**Plasmodium falciparum PF3D7_1360000 ATP synthase-associated protein, putative**

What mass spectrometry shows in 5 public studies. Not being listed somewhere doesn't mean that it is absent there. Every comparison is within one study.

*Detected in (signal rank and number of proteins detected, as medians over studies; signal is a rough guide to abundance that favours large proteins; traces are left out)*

- stage V gametocytes | #510 of 2300 (1 study)
- gametocytes | #940 of 3300 (2 studies, 690 to 1200)
- cultured cells | #1700 of 3800 (2 studies, 1200 to 2200)
- asexual blood stage (Plasmodium falciparum with Homo sapiens) | #3700 of 5900 (1 study)

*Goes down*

- GD1 knockout vs wild type, day 5 [Plasmodium falciparum gametocytes in cultured human red blood cells]: 1.9-fold (n=5)